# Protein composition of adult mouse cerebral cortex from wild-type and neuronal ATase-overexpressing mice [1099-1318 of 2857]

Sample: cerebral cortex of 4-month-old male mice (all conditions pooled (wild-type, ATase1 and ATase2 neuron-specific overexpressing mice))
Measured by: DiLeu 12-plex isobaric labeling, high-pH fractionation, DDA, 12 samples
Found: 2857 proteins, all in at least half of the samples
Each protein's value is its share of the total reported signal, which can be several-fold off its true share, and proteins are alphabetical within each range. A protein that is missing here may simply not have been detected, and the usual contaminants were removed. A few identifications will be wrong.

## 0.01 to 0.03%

| gene | accession | protein |
| --- | --- | --- |
| Abcb1a/Abcb1b/Abcb4 | P21447 | ATP-dependent translocase ABCB1 |
| Abhd10 | Q6PE15 | Palmitoyl-protein thioesterase ABHD10, mitochondrial |
| Abr | Q5SSL4 | Active breakpoint cluster region-related protein |
| Acadvl | P50544 | Very long-chain specific acyl-CoA dehydrogenase, mitochondrial |
| Acat2 | Q8CAY6 | Acetyl-CoA acetyltransferase, cytosolic |
| Acsl3 | Q9CZW4 | Fatty acid CoA ligase Acsl3 |
| Actr3b | Q641P0 | Actin-related protein 3B |
| Adam22 | Q9R1V6 | Disintegrin and metalloproteinase domain-containing protein 22 |
| Adgrb3 | Q80ZF8 | Adhesion G protein-coupled receptor B3 |
| Agap2 | Q3UHD9 | Arf-GAP with GTPase, ANK repeat and PH domain-containing protein 2 |
| Agap3 | Q8VHH5 | Arf-GAP with GTPase, ANK repeat and PH domain-containing protein 3 |
| Ago1/Ago2 | Q8CJG1 | Protein argonaute-1 |
| Ahsa1 | Q8BK64 | Activator of 90 kDa heat shock protein ATPase homolog 1 |
| Ak5 | Q920P5 | Adenylate kinase isoenzyme 5 |
| Aldh18a1 | Q9Z110 | Delta-1-pyrroline-5-carboxylate synthase |
| Aldh2 | P47738 | Aldehyde dehydrogenase, mitochondrial |
| Aldh7a1 | Q9DBF1 | Alpha-aminoadipic semialdehyde dehydrogenase |
| Ap2s1 | P62743 | AP-2 complex subunit sigma |
| Aplp2 | Q06335 | Amyloid beta precursor like protein 2 |
| Arfgap1 | Q9EPJ9 | ADP-ribosylation factor GTPase-activating protein 1 |
| Arhgap1 | Q5FWK3 | Rho GTPase-activating protein 1 |
| Arhgap39 | P59281 | Rho GTPase-activating protein 39 |
| Armc6 | Q8BNU0 | Armadillo repeat-containing protein 6 |
| Arsb | P50429 | Arylsulfatase B |
| Aspa | Q8R3P0 | Aspartoacylase |
| Atad1 | Q9D5T0 | Outer mitochondrial transmembrane helix translocase |
| Atp5me | Q06185 | ATP synthase F(0) complex subunit e, mitochondrial |
| Bcas1 | Q80YN3 | Breast carcinoma-amplified sequence 1 homolog |
| Bles03 | Q8VD62 | UPF0696 protein C11orf68 homolog |
| Blmh | Q8R016 | Bleomycin hydrolase |
| Braf | P28028 | Serine/threonine-protein kinase B-raf |
| Cab39 | Q06138 | Calcium-binding protein 39 |
| Cacnb4 | Q8R0S4 | Voltage-dependent L-type calcium channel subunit beta-4 |
| Calcoco1 | Q8CGU1 | Calcium-binding and coiled-coil domain-containing protein 1 |
| Camk2g | Q923T9 | Calcium/calmodulin-dependent protein kinase type II subunit gamma |
| Ccar2 | Q8VDP4 | Cell cycle and apoptosis regulator protein 2 |
| Cd200 | O54901 | OX-2 membrane glycoprotein |
| Cdh2 | P15116 | Cadherin-2 |
| Cdk18 | Q04899 | Cyclin-dependent kinase 18 |
| Cds2/Cds1 | Q99L43 | Phosphatidate cytidylyltransferase 2 |
| Cfl2 | P45591 | Cofilin-2 |
| Chm | Q9QXG2 | Rab proteins geranylgeranyltransferase component A 1 |
| Cnot1 | Q6ZQ08 | CCR4-NOT transcription complex subunit 1 |
| Copb2 | O55029 | Coatomer subunit beta' |
| Cops5 | O35864 | COP9 signalosome complex subunit 5 |
| Cox6c | Q9CPQ1 | Cytochrome c oxidase subunit 6C |
| Crkl | P47941 | Crk-like protein |
| Cryz | P47199 | Quinone oxidoreductase |
| Cttnbp2 | B9EJA2 | Cortactin-binding protein 2 |
| Cyld | Q80TQ2 | Ubiquitin carboxyl-terminal hydrolase CYLD |
| Dbi | P31786 | Acyl-CoA-binding protein |
| Dclk2 | Q6PGN3 | Serine/threonine-protein kinase DCLK2 |
| Dgke | Q9R1C6 | Diacylglycerol kinase epsilon |
| Dhodh | O35435 | Dihydroorotate dehydrogenase (quinone), mitochondrial |
| Dip2a | Q8BWT5 | Disco-interacting protein 2 homolog A |
| Dnaja1 | P63037 | DnaJ homolog subfamily A member 1 |
| Dtd1 | Q9DD18 | D-aminoacyl-tRNA deacylase 1 |
| Eif3b | Q8JZQ9 | Eukaryotic translation initiation factor 3 subunit B |
| Eif4a3 | Q91VC3 | Eukaryotic initiation factor 4A-III |
| Eif6 | O55135 | Eukaryotic translation initiation factor 6 |
| Emd | O08579 | Emerin |
| Endod1 | Q8C522 | Endonuclease domain-containing 1 protein |
| FAM120A | Q6A0A9 | Constitutive coactivator of PPAR-gamma-like protein 1 |
| Fam131b | Q3TY60 | Protein FAM131B |
| Fbl | P35550 | rRNA 2'-O-methyltransferase fibrillarin |
| Fmnl1 | Q9JL26 | Formin-like protein 1 |
| Gabra1 | P62812 | Gamma-aminobutyric acid receptor subunit alpha-1 |
| Gabrb3 | P63080 | Gamma-aminobutyric acid receptor subunit beta-3 |
| Gad1 | P48318 | Glutamate decarboxylase 1 |
| Gde1 | Q9JL56 | Glycerophosphodiester phosphodiesterase 1 |
| Ggt7 | Q99JP7 | Glutathione hydrolase 7 |
| Glo1 | Q9CPU0 | Lactoylglutathione lyase |
| Glod4 | Q9CPV4 | Glyoxalase domain-containing protein 4 |
| Gna13 | P27601 | Guanine nucleotide-binding protein subunit alpha-13 |
| Gng4 | P50153 | Guanine nucleotide-binding protein G(I)/G(S)/G(O) subunit gamma-4 |
| Gpd1l | Q3ULJ0 | Glycerol-3-phosphate dehydrogenase 1-like protein |
| Gpsm1 | Q6IR34 | G-protein-signaling modulator 1 |
| Grpel1 | Q99LP6 | GrpE protein homolog 1, mitochondrial |
| Gspt1 | Q8R050 | Eukaryotic peptide chain release factor GTP-binding subunit ERF3A |
| Gyg1 | Q9R062 | Glycogenin-1 |
| H1-4/H1-6/H1-2/… | P43274 | Histone H1.4 |
| Hdlbp | Q8VDJ3 | Vigilin |
| Hnrnpa0 | Q9CX86 | Heterogeneous nuclear ribonucleoprotein A0 |
| Hook3 | Q8BUK6 | Protein Hook homolog 3 |
| Hras/Nras | Q61411 | GTPase HRas |
| Hspa1a/Hspa1b/Hspa1l | Q61696 | Heat shock 70 kDa protein 1A |
| Hycc2 | Q8C729 | Hyccin 2 |
| Iars1 | Q8BU30 | Isoleucine--tRNA ligase, cytoplasmic |
| Kalrn | A2CG49 | Kalirin |
| Kcna2 | P63141 | Potassium voltage-gated channel subfamily A member 2 |
| Kgd4 | Q9CQX8 | Alpha-ketoglutarate dehydrogenase component 4 |
| Lars1 | Q8BMJ2 | Leucine--tRNA ligase, cytoplasmic |
| Lgalsl | Q8VED9 | Galectin-related protein |
| Macrod2 | Q3UYG8 | ADP-ribose glycohydrolase MACROD2 |
| Magi2 | Q9WVQ1 | Membrane-associated guanylate kinase, WW and PDZ domain-containing protein 2 |
| Map2k2 | Q63932 | Dual specificity mitogen-activated protein kinase kinase 2 |
| Mapre1 | Q61166 | Microtubule-associated protein RP/EB family member 1 |
| Mark1 | Q8VHJ5 | Serine/threonine-protein kinase MARK1 |
| Mblac2 | Q8BL86 | Acyl-coenzyme A thioesterase MBLAC2 |
| Mccc1 | Q99MR8 | Methylcrotonoyl-CoA carboxylase subunit alpha, mitochondrial |
| Mcu | Q3UMR5 | Calcium uniporter protein, mitochondrial |
| Mib2 | Q8R516 | E3 ubiquitin-protein ligase MIB2 |
| Mon2 | Q80TL7 | Protein MON2 homolog |
| Mpc2 | Q9D023 | Mitochondrial pyruvate carrier 2 |
| Mtarc2 | Q922Q1 | Mitochondrial amidoxime reducing component 2 |
| Mtfr1l | Q9CWE0 | Mitochondrial fission regulator 1-like |
| Mtmr1 | Q9Z2C4 | Phosphatidylinositol-3-phosphate phosphatase MTMR1 |
| Naxe | Q8K4Z3 | NAD(P)H-hydrate epimerase |
| Ndufb4 | Q9CQC7 | NADH dehydrogenase [ubiquinone] 1 beta subcomplex subunit 4 |
| Ndufs5 | Q99LY9 | NADH dehydrogenase [ubiquinone] iron-sulfur protein 5 |
| Nedd4l | Q8CFI0 | E3 ubiquitin-protein ligase NEDD4-like |
| Nherf2 | Q9JHL1 | Na(+)/H(+) exchange regulatory cofactor NHE-RF2 |
| Nova2 | A0A1W2P872 | RNA-binding protein Nova-2 |
| Nrgn | P60761 | Neurogranin |
| Nt5c | Q9JM14 | 5'(3')-deoxyribonucleotidase, cytosolic type |
| Nucb1 | Q02819 | Nucleobindin-1 |
| Pacsin2 | Q9WVE8 | Protein kinase C and casein kinase substrate in neurons protein 2 |
| Pcbp1 | P60335 | Poly(rC)-binding protein 1 |
| Pcyox1 | Q9CQF9 | Prenylcysteine oxidase 1 |
| Pdk2 | Q9JK42 | [Pyruvate dehydrogenase (acetyl-transferring)] kinase isozyme 2, mitochondrial |
| Pepd | Q11136 | Xaa-Pro dipeptidase |
| Pgls | Q9CQ60 | 6-phosphogluconolactonase |
| Pgm3 | Q9CYR6 | Phosphoacetylglucosamine mutase |
| Plcl1 | Q3USB7 | Inactive phospholipase C-like protein 1 |
| Plpbp | Q9Z2Y8 | Pyridoxal phosphate homeostasis protein |
| Plppr4 | Q7TME0 | Phospholipid phosphatase-related protein type 4 |
| Plxna2 | P70207 | Plexin-A2 |
| Plxnb1 | Q8CJH3 | Plexin-B1 |
| Plxnb2 | B2RXS4 | Plexin-B2 |
| Ppat | Q8CIH9 | Amidophosphoribosyltransferase |
| Ppfia2 | Q8BSS9 | Liprin-alpha-2 |
| Ppme1 | Q8BVQ5 | Protein phosphatase methylesterase 1 |
| Ppp6r2 | Q8R3Q2 | Serine/threonine-protein phosphatase 6 regulatory subunit 2 |
| Prnp | P04925 | Major prion protein |
| Prrt2 | E9PUL5 | Proline-rich transmembrane protein 2 |
| Prrt3 | Q6PE13 | Proline-rich transmembrane protein 3 |
| Psma2 | P49722 | Proteasome subunit alpha type-2 |
| Psma4 | Q9R1P0 | Proteasome subunit alpha type-4 |
| Psma5 | Q9Z2U1 | Proteasome subunit alpha type-5 |
| Psmd4 | O35226 | 26S proteasome non-ATPase regulatory subunit 4 |
| Ptk2 | P34152 | Focal adhesion kinase 1 |
| Ptms | Q9D0J8 | Parathymosin |
| Ptpn5 | P54830 | Tyrosine-protein phosphatase non-receptor type 5 |
| Ptpn9 | O35239 | Tyrosine-protein phosphatase non-receptor type 9 |
| Ptprn2 | P80560 | Receptor-type tyrosine-protein phosphatase N2 |
| Purb | O35295 | Transcriptional regulator protein Pur-beta |
| Rab11b/Rab11a | P46638 | Ras-related protein Rab-11B |
| Rab35 | Q6PHN9 | Ras-related protein Rab-35 |
| Rabggta | Q9JHK4 | Geranylgeranyl transferase type-2 subunit alpha |
| Rap1a | P62835 | Ras-related protein Rap-1A |
| Reep2 | Q8VCD6 | Receptor expression-enhancing protein 2 |
| Rgs14 | P97492 | Regulator of G-protein signaling 14 |
| Rgs7 | O54829 | Regulator of G-protein signaling 7 |
| Rida | P52760 | 2-iminobutanoate/2-iminopropanoate deaminase |
| Rimbp2 | Q80U40 | RIMS-binding protein 2 |
| Rims2 | Q9EQZ7 | Regulating synaptic membrane exocytosis protein 2 |
| Rnh1 | Q91VI7 | Ribonuclease inhibitor |
| Rnpep | Q8VCT3 | Aminopeptidase B |
| Rpl19 | P84099 | Large ribosomal subunit protein eL19 |
| Rpl24 | Q8BP67 | Large ribosomal subunit protein eL24 |
| Rpl26 | P61255 | Large ribosomal subunit protein uL24 |
| Rpl27 | P61358 | Large ribosomal subunit protein eL27 |
| Rpl8 | P62918 | Large ribosomal subunit protein uL2 |
| Rps11 | P62281 | Small ribosomal subunit protein uS17 |
| Rps12 | P63323 | Small ribosomal subunit protein eS12 |
| Rps14 | P62264 | Small ribosomal subunit protein uS11 |
| Rps26 | P62855 | Small ribosomal subunit protein eS26 |
| Rps3 | P62908 | Small ribosomal subunit protein uS3 |
| Rrbp1 | Q99PL5 | Ribosome-binding protein 1 |
| Rsu1 | Q01730 | Ras suppressor protein 1 |
| Sel1l | Q9Z2G6 | Protein sel-1 homolog 1 |
| Septin2 | P42208 | Septin-2 |
| Shc3 | Q61120 | SHC-transforming protein 3 |
| Sirt5 | Q8K2C6 | NAD-dependent protein deacylase sirtuin-5, mitochondrial |
| Skt | A2AQ25 | Sickle tail protein |
| Slc12a2 | P55012 | Solute carrier family 12 member 2 |
| Slc25a18 | Q9DB41 | Mitochondrial glutamate carrier 2 |
| Slc27a1 | Q60714 | Long-chain fatty acid transport protein 1 |
| Slc2a3 | P32037 | Solute carrier family 2, facilitated glucose transporter member 3 |
| Snrnp200 | Q6P4T2 | U5 small nuclear ribonucleoprotein 200 kDa helicase |
| Snta1 | Q61234 | Alpha-1-syntrophin |
| Snx1 | Q9WV80 | Sorting nexin-1 |
| Snx15 | Q91WE1 | Sorting nexin-15 |
| Sorbs1 | Q62417 | Sorbin and SH3 domain-containing protein 1 |
| Sos1 | Q62245 | Son of sevenless homolog 1 |
| Spart | Q8R1X6 | Spartin |
| Src | P05480 | Proto-oncogene tyrosine-protein kinase Src |
| Srgap2 | Q91Z67 | SLIT-ROBO Rho GTPase-activating protein 2 |
| Srrt | Q99MR6 | Serrate RNA effector molecule homolog |
| Srsf10 | Q9R0U0 | Serine/arginine-rich splicing factor 10 |
| Ssb | P32067 | Lupus La protein homolog |
| Stk32c | Q8QZV4 | Serine/threonine-protein kinase 32C |
| Strap | Q9Z1Z2 | Serine-threonine kinase receptor-associated protein |
| Stxbp5l | Q5DQR4 | Syntaxin-binding protein 5-like |
| Sugp2 | Q8CH09 | SURP and G-patch domain-containing protein 2 |
| Sv2b | Q8BG39 | Synaptic vesicle glycoprotein 2B |
| Syngr1 | O55100 | Synaptogyrin-1 |
| Taok1 | Q5F2E8 | Serine/threonine-protein kinase TAO1 |
| Tars3 | Q8BLY2 | Threonine--tRNA ligase 2, cytoplasmic |
| Them6 | Q80ZW2 | Protein THEM6 |
| Timm10 | P62073 | Mitochondrial import inner membrane translocase subunit Tim10 |
| Tmod2 | Q9JKK7 | Tropomodulin-2 |
| Tprg1l | Q9DBS2 | Tumor protein p63-regulated gene 1-like protein |
| Trap1 | Q9CQN1 | Heat shock protein 75 kDa, mitochondrial |
| Trappc1 | Q5NCF2 | Trafficking protein particle complex subunit 1 |
| Tsc1 | Q9EP53 | Hamartin |
| Tspan7 | Q62283 | Tetraspanin-7 |
| Ttyh1 | Q9D3A9 | Protein tweety homolog 1 |
| Uba3 | Q8C878 | NEDD8-activating enzyme E1 catalytic subunit |
| Ube2d2 | P62838 | Ubiquitin-conjugating enzyme E2 D2 |
| Ube2z | Q3UE37 | Ubiquitin-conjugating enzyme E2 Z |
| Ubqln1 | Q8R317 | Ubiquilin-1 |
| Usp15 | Q8R5H1 | Ubiquitin carboxyl-terminal hydrolase 15 |
| Vat1l | Q80TB8 | Synaptic vesicle membrane protein VAT-1 homolog-like |
| Vps18 | Q8R307 | Vacuolar protein sorting-associated protein 18 homolog |
| Vps29 | Q9QZ88 | Vacuolar protein sorting-associated protein 29 |
| Vwa8 | Q8CC88 | von Willebrand factor A domain-containing protein 8 |
| Wars1 | P32921 | Tryptophan--tRNA ligase, cytoplasmic |
| Wasf3 | Q8VHI6 | Actin-binding protein WASF3 |
| Yars1 | Q91WQ3 | Tyrosine--tRNA ligase, cytoplasmic |